**Positive-mode metabolites of splenic CD8+ T cells from untreated mice bearing orthotopic pancreatic tumors**

These CD8+ T cells come from the untreated control mice in a study of orthotopic KPC-derived pancreatic tumors treated with radiation and a PD-1-targeted IL-2 variant that does not bind the IL-2 receptor alpha chain. The cells were enriched by negative selection from spleen and associated lymph nodes, extracted in cold methanol, acetonitrile and water, and measured by reversed-phase LC-MS in positive ion mode.

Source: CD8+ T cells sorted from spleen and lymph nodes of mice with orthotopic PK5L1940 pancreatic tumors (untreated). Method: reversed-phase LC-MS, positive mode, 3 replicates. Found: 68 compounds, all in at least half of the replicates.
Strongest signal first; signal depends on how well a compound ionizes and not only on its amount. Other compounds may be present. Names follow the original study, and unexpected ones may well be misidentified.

Metabolite	Seen in
CAR 2:0	3/3
Choline	3/3
Carnitine	3/3
Glutathione	3/3
Valine	3/3
AMP	3/3
Leucine or Isoleucine	3/3
Glutamic acid	3/3
Tyrosine	3/3
Alanine	3/3
Methionine	3/3
Tryptophan	3/3
Spermidine	3/3
Taurine	3/3
Sphingosine	3/3
Arginine	3/3
CAR 3:0	3/3
Aspartic acid	3/3
CAR 18:0	3/3
Phenylalanine	3/3
Lysine	3/3
Acetylcholine	3/3
Threonine	3/3
CAR 4:0;OH	3/3
Spermine	3/3
CAR 16:0	3/3
CMP	3/3
Indole-3-acetic acid	3/3
Glutamine	3/3
Serine	3/3
Glycine	3/3
5-Oxoproline	3/3
Glutathione disulfide	3/3
Asparagine	3/3
UMP	3/3
N-Methylethanolamine phosphate	3/3
Histidine	3/3
CAR 5:0;OH	3/3
N-Acetylornithine	3/3
Uracil	3/3
Guanidoacetic acid	2/3
CAR 18:1	3/3
CAR 12:1	3/3
trans-4-Hydroxyproline	3/3
CAR 20:4	2/3
CAR 4:0;DC	3/3
Biliverdin	3/3
Citrulline	3/3
Cysteinylglycine	2/3
Guanine	3/3
CAR 14:0	3/3
Maltotriose	3/3
CAR 4:0	3/3
CoA 18:2	3/3
Putrescine	3/3
CAR 6:0	3/3
gamma-Glutamylcysteine	3/3
Ornithine	3/3
Anthranilic acid	3/3
Methionine sulfoxide	3/3
CAR 16:1	3/3
Carnosine	2/3
gamma-Glutamylalanine	2/3
Picolinic acid	3/3
ADP-ribose	3/3
10-Formyldihydrofolic acid	2/3
gamma-Glutamyl-gamma-aminobutyric acid	3/3
CAR 12:0	3/3

Acetylcarnitine, choline and free carnitine dominate, with a series of short- and long-chain acylcarnitines further down, consistent with active fatty acid handling in mitochondria. Reduced glutathione is among the strongest signals and well above its disulfide, alongside most proteinogenic amino acids and the polyamines spermidine and spermine. Signal intensity reflects ionization efficiency as well as amount, so compounds cannot be compared on concentration.